## Membrane protein (CD630_20560) in Clostridioides difficile

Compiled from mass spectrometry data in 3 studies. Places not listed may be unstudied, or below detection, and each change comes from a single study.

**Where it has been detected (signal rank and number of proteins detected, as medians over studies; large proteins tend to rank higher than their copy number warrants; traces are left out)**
cultured cells (Clostridioides difficile with Agathobacter rectalis); no. 850 of 1700 (1 study)
cultured cells; no. 900 of 1700 (2 studies, 750 to 1000)

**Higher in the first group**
spores vs vegetative cells, in spores of Clostridioides difficile 630 vs vegetative cells of Clostridioides difficile 630 grown in culture: 5.4x (n=3)